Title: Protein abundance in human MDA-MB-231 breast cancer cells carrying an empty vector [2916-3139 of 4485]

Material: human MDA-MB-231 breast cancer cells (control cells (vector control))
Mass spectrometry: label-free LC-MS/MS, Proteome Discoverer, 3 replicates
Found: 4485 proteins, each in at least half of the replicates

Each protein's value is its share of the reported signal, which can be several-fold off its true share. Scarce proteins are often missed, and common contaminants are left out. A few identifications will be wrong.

CCNK, Cyclin-K; 18 ppm
WDR6, tRNA (34-2'-O)-methyltransferase regulator WDR6; 18 ppm
SYVN1, E3 ubiquitin-protein ligase synoviolin; 18 ppm
SEPTIN8, Septin-8; 18 ppm
MRPL22, Large ribosomal subunit protein uL22m; 18 ppm
STAT5B, Signal transducer and activator of transcription 5B; 18 ppm
PHYHD1, Phytanoyl-CoA dioxygenase domain-containing protein 1; 18 ppm
SERINC1, Serine incorporator 1; 18 ppm
PWP2, Periodic tryptophan protein 2 homolog; 18 ppm
VTI1B, Vesicle transport through interaction with t-SNAREs homolog 1B; 18 ppm
NDUFB3, NADH dehydrogenase [ubiquinone] 1 beta subcomplex subunit 3; 18 ppm
SMAD4, Mothers against decapentaplegic homolog 4; 18 ppm
YTHDF1, YTH domain-containing family protein 1; 18 ppm
THG1L, Probable tRNA(His) guanylyltransferase; 18 ppm
GPATCH11, G patch domain-containing protein 11; 18 ppm
SPRYD7, SPRY domain-containing protein 7; 18 ppm
TEAD1, Transcriptional enhancer factor TEF-1; 18 ppm
NENF, Neudesin; 18 ppm
FOXK2, Forkhead box protein K2; 18 ppm
POLB, DNA polymerase beta; 18 ppm
ARHGEF28, Rho guanine nucleotide exchange factor 28; 18 ppm
NFS1, Cysteine desulfurase; 18 ppm
THOC7, THO complex subunit 7; 18 ppm
TRAPPC4, Trafficking protein particle complex subunit 4; 18 ppm
CMC1, COX assembly mitochondrial protein homolog; 18 ppm
EIF2B3, Translation initiation factor eIF2B subunit gamma; 18 ppm
SPAG7, Sperm-associated antigen 7; 18 ppm
ABCC1, Multidrug resistance-associated protein 1; 18 ppm
NDRG3, Protein NDRG3; 18 ppm
GPATCH4, G patch domain-containing protein 4; 17 ppm
JUN, Transcription factor Jun; 17 ppm
MRPL14, Large ribosomal subunit protein uL14m; 17 ppm
ARFIP2, Arfaptin-2; 17 ppm
RABGEF1, Rab5 GDP/GTP exchange factor; 17 ppm
NT5DC3, 5'-nucleotidase domain-containing protein 3; 17 ppm
RMDN1, Regulator of microtubule dynamics protein 1; 17 ppm
DNAAF10, Dynein axonemal assembly factor 10; 17 ppm
RAB22A, Ras-related protein Rab-22A; 17 ppm
PPP1R8, Nuclear inhibitor of protein phosphatase 1; 17 ppm
NOP14, Nucleolar protein 14; 17 ppm
LRRFIP2, Leucine-rich repeat flightless-interacting protein 2; 17 ppm
STAM2, Signal transducing adapter molecule 2; 17 ppm
FAM114A2, Protein FAM114A2; 17 ppm
RBM42, RNA-binding protein 42; 17 ppm
PYM1, Partner of Y14 and mago; 17 ppm
TMTC3, Protein O-mannosyl-transferase TMTC3; 17 ppm
SLC7A6OS, Probable RNA polymerase II nuclear localization protein SLC7A6OS; 17 ppm
PIK3C3, Phosphatidylinositol 3-kinase catalytic subunit type 3; 17 ppm
NSD2, Histone-lysine N-methyltransferase NSD2; 17 ppm
PEF1, Peflin; 17 ppm
GMPPB, Mannose-1-phosphate guanylyltransferase catalytic subunit beta; 17 ppm
NDUFA2, NADH dehydrogenase [ubiquinone] 1 alpha subcomplex subunit 2; 17 ppm
RBMS2, RNA-binding motif, single-stranded-interacting protein 2; 17 ppm
UTP18, U3 small nucleolar RNA-associated protein 18 homolog; 17 ppm
TRAPPC3, Trafficking protein particle complex subunit 3; 17 ppm
NUDT1, Oxidized purine nucleoside triphosphate hydrolase; 17 ppm
FADD, FAS-associated death domain protein; 17 ppm
PTP4A1, Protein tyrosine phosphatase type IVA 1; 17 ppm
TMEM41B, Transmembrane protein 41B; 17 ppm
NLN, Neurolysin, mitochondrial; 17 ppm
ATP5MF, ATP synthase F(0) complex subunit f, mitochondrial; 17 ppm
NEXN, Nexilin; 17 ppm
DIS3L2, DIS3-like exonuclease 2; 17 ppm
GPX1, Glutathione peroxidase 1; 17 ppm
TUBB4A, Tubulin beta-4A chain; 17 ppm
OSBPL8, Oxysterol-binding protein-related protein 8; 17 ppm
KIF14, Kinesin-like protein KIF14; 17 ppm
UBR5, E3 ubiquitin-protein ligase UBR5; 17 ppm
HS2ST1, Heparan sulfate 2-O-sulfotransferase 1; 17 ppm
MRPL10, Large ribosomal subunit protein uL10m; 17 ppm
PRKAG1, 5'-AMP-activated protein kinase subunit gamma-1; 17 ppm
DIDO1, Death-inducer obliterator 1; 17 ppm
POLR1B, DNA-directed RNA polymerase I subunit RPA2; 17 ppm
CHMP6, Charged multivesicular body protein 6; 16 ppm
MED18, Mediator of RNA polymerase II transcription subunit 18; 16 ppm
PFKFB2, 6-phosphofructo-2-kinase/fructose-2,6-bisphosphatase 2; 16 ppm
PHLDB1, Pleckstrin homology-like domain family B member 1; 16 ppm
PARD3, Partitioning defective 3 homolog; 16 ppm
MRI1, Methylthioribose-1-phosphate isomerase; 16 ppm
TCAF1, TRPM8 channel-associated factor 1; 16 ppm
ERI3, ERI1 exoribonuclease 3; 16 ppm
RING1, E3 ubiquitin-protein ligase RING1; 16 ppm
EXOSC3, Exosome complex component RRP40; 16 ppm
POLA1, DNA polymerase alpha catalytic subunit; 16 ppm
MRPS21, Small ribosomal subunit protein bS21m; 16 ppm
CARS2, Probable cysteine--tRNA ligase, mitochondrial; 16 ppm
RPL7L1, Ribosomal protein uL30-like; 16 ppm
ATP6V1G1, V-type proton ATPase subunit G 1; 16 ppm
NUDT9, ADP-ribose pyrophosphatase, mitochondrial; 16 ppm
MRPS12, Small ribosomal subunit protein uS12m; 16 ppm
SLC25A22, Mitochondrial glutamate carrier 1; 16 ppm
KTI12, Protein KTI12 homolog; 16 ppm
CD82, CD82 antigen; 16 ppm
NIPSNAP1, Protein NipSnap homolog 1; 16 ppm
EXOSC1, Exosome complex component CSL4; 16 ppm
USP24, Ubiquitin carboxyl-terminal hydrolase 24; 16 ppm
EI24, Etoposide-induced protein 2.4 homolog; 16 ppm
SLBP, Histone RNA hairpin-binding protein; 16 ppm
PXK, PX domain-containing protein kinase-like protein; 16 ppm
CYP51A1, Lanosterol 14-alpha demethylase; 16 ppm
THOC6, THO complex subunit 6; 16 ppm
ENY2, Transcription and mRNA export factor ENY2; 16 ppm
IRS2, Insulin receptor substrate 2; 16 ppm
PUDP, Pseudouridine-5'-phosphatase; 16 ppm
NMT2, Glycylpeptide N-tetradecanoyltransferase 2; 16 ppm
MICU1, Calcium uptake protein 1, mitochondrial; 16 ppm
SMG9, Nonsense-mediated mRNA decay factor SMG9; 16 ppm
LSM7, U6 snRNA-associated Sm-like protein LSm7; 16 ppm
FADS3, Fatty acid desaturase 3; 16 ppm
CBX1, Chromobox protein homolog 1; 16 ppm
SGSH, N-sulphoglucosamine sulphohydrolase; 16 ppm
POU2F1, POU domain, class 2, transcription factor 1; 16 ppm
TELO2, Telomere length regulation protein TEL2 homolog; 16 ppm
VMA21, Vacuolar ATPase assembly integral membrane protein VMA21; 16 ppm
RETSAT, All-trans-retinol 13,14-reductase; 16 ppm
RBBP9, Serine hydrolase RBBP9; 16 ppm
GOLGA5, Golgin subfamily A member 5; 16 ppm
ARMT1, Damage-control phosphatase ARMT1; 16 ppm
RSRC2, Arginine/serine-rich coiled-coil protein 2; 16 ppm
PPP4C, Serine/threonine-protein phosphatase 4 catalytic subunit; 16 ppm
RAB11FIP1, Rab11 family-interacting protein 1; 16 ppm
PDIA5, Protein disulfide-isomerase A5; 16 ppm
PAAF1, Proteasomal ATPase-associated factor 1; 16 ppm
CEP97, Centrosomal protein of 97 kDa; 16 ppm
POM121C, Nuclear envelope pore membrane protein POM 121C; 16 ppm
TRIM44, Tripartite motif-containing protein 44; 15 ppm
CNOT2, CCR4-NOT transcription complex subunit 2; 15 ppm
NDUFV2, NADH dehydrogenase [ubiquinone] flavoprotein 2, mitochondrial; 15 ppm
USP16, Ubiquitin carboxyl-terminal hydrolase 16; 15 ppm
PUS7, Pseudouridylate synthase 7 homolog; 15 ppm
PLK1, Serine/threonine-protein kinase PLK1; 15 ppm
DCTN4, Dynactin subunit 4; 15 ppm
GSDMD, Gasdermin-D; 15 ppm
CBL, E3 ubiquitin-protein ligase CBL; 15 ppm
CTSC, Dipeptidyl peptidase 1; 15 ppm
TP53BP1, TP53-binding protein 1; 15 ppm
LSM2, U6 snRNA-associated Sm-like protein LSm2; 15 ppm
RBKS, Ribokinase; 15 ppm
XPNPEP3, Xaa-Pro aminopeptidase 3; 15 ppm
BRD2, Bromodomain-containing protein 2; 15 ppm
BUD13, BUD13 homolog; 15 ppm
BMS1, Ribosome biogenesis protein BMS1 homolog; 15 ppm
ARHGAP5, Rho GTPase-activating protein 5; 15 ppm
EMC10, ER membrane protein complex subunit 10; 15 ppm
MRPL58, Large ribosomal subunit protein mL62; 15 ppm
SLC43A3, Equilibrative nucleobase transporter 1; 15 ppm
POGZ, Pogo transposable element with ZNF domain; 15 ppm
GNB1, Guanine nucleotide-binding protein G(I)/G(S)/G(T) subunit beta-1; 15 ppm
GLMN, Glomulin; 15 ppm
MRPL48, Large ribosomal subunit protein mL48; 15 ppm
NR2F2, COUP transcription factor 2; 15 ppm
PKP2, Plakophilin-2; 15 ppm
KDM3B, Lysine-specific demethylase 3B; 15 ppm
PUS1, Pseudouridylate synthase 1 homolog; 15 ppm
NOB1, RNA-binding protein NOB1; 15 ppm
TNIP1, TNFAIP3-interacting protein 1; 15 ppm
JUND, Transcription factor JunD; 15 ppm
GGA1, ADP-ribosylation factor-binding protein GGA1; 15 ppm
INTS13, Integrator complex subunit 13; 15 ppm
ASMTL, Probable bifunctional dTTP/UTP pyrophosphatase/methyltransferase protein; 15 ppm
FDFT1, Squalene synthase; 15 ppm
FAM107B, Protein FAM107B; 15 ppm
TMED1, Transmembrane emp24 domain-containing protein 1; 15 ppm
MAPK8, Mitogen-activated protein kinase 8; 15 ppm
PARD6B, Partitioning defective 6 homolog beta; 15 ppm
CSRP2, Cysteine and glycine-rich protein 2; 15 ppm
ERAL1, GTPase Era, mitochondrial; 15 ppm
COG8, Conserved oligomeric Golgi complex subunit 8; 15 ppm
ANKRD52, Serine/threonine-protein phosphatase 6 regulatory ankyrin repeat subunit C; 15 ppm
LRRC8A, Volume-regulated anion channel subunit LRRC8A; 15 ppm
TMEM245, Transmembrane protein 245; 15 ppm
PRPF38B, Pre-mRNA-splicing factor 38B; 15 ppm
NBAS, NBAS subunit of NRZ tethering complex; 15 ppm
TDRD7, Tudor domain-containing protein 7; 15 ppm
GGH, Gamma-glutamyl hydrolase; 15 ppm
TTC27, Tetratricopeptide repeat protein 27; 15 ppm
PTP4A2, Protein tyrosine phosphatase type IVA 2; 15 ppm
APIP, Methylthioribulose-1-phosphate dehydratase; 15 ppm
MRPL40, Large ribosomal subunit protein mL40; 15 ppm
EHBP1, EH domain-binding protein 1; 15 ppm
MED20, Mediator of RNA polymerase II transcription subunit 20; 14 ppm
MMGT1, ER membrane protein complex subunit 5; 14 ppm
DUSP23, Dual specificity protein phosphatase 23; 14 ppm
Q6ZSR9, Uncharacterized protein FLJ45252; 14 ppm
NQO2, Ribosyldihydronicotinamide dehydrogenase [quinone]; 14 ppm
FOXRED1, FAD-dependent oxidoreductase domain-containing protein 1; 14 ppm
BDH1, D-beta-hydroxybutyrate dehydrogenase, mitochondrial; 14 ppm
ADAM9, Disintegrin and metalloproteinase domain-containing protein 9; 14 ppm
INPPL1, Phosphatidylinositol 3,4,5-trisphosphate 5-phosphatase 2; 14 ppm
AGL, Glycogen debranching enzyme; 14 ppm
SORT1, Sortilin; 14 ppm
TRAPPC5, Trafficking protein particle complex subunit 5; 14 ppm
ENDOD1, Endonuclease domain-containing 1 protein; 14 ppm
DCUN1D5, DCN1-like protein 5; 14 ppm
MPI, Mannose-6-phosphate isomerase; 14 ppm
CLIC3, Chloride intracellular channel protein 3; 14 ppm
RNMT, mRNA cap guanine-N(7) methyltransferase; 14 ppm
NUDT3, Diphosphoinositol polyphosphate phosphohydrolase 1; 14 ppm
DNAJB14, DnaJ homolog subfamily B member 14; 14 ppm
PSME3IP1, PSME3-interacting protein; 14 ppm
FOSL1, Fos-related antigen 1; 14 ppm
LSG1, Large subunit GTPase 1 homolog; 14 ppm
NCKIPSD, NCK-interacting protein with SH3 domain; 14 ppm
APOO, MICOS complex subunit MIC26; 14 ppm
MFSD10, Major facilitator superfamily domain-containing protein 10; 14 ppm
MED17, Mediator of RNA polymerase II transcription subunit 17; 14 ppm
RP2, Protein XRP2; 14 ppm
ISCU, Iron-sulfur cluster assembly enzyme ISCU; 14 ppm
STX6, Syntaxin-6; 14 ppm
TXNIP, Thioredoxin-interacting protein; 14 ppm
TOE1, Target of EGR1 protein 1; 14 ppm
PPP1R12C, Protein phosphatase 1 regulatory subunit 12C; 14 ppm
OSBPL10, Oxysterol-binding protein-related protein 10; 14 ppm
OTULIN, Ubiquitin thioesterase otulin; 14 ppm
CTTNBP2NL, CTTNBP2 N-terminal-like protein; 14 ppm
MYADM, Myeloid-associated differentiation marker; 14 ppm
RABGGTB, Geranylgeranyl transferase type-2 subunit beta; 14 ppm
SPAG1, Sperm-associated antigen 1; 14 ppm
FAM76B, Protein FAM76B; 14 ppm
SSU72, RNA polymerase II subunit A C-terminal domain phosphatase SSU72; 14 ppm
TMEM230, Transmembrane protein 230; 14 ppm
WDR44, WD repeat-containing protein 44; 14 ppm
WNK1, Serine/threonine-protein kinase WNK1; 14 ppm
CCS, Copper chaperone for superoxide dismutase; 14 ppm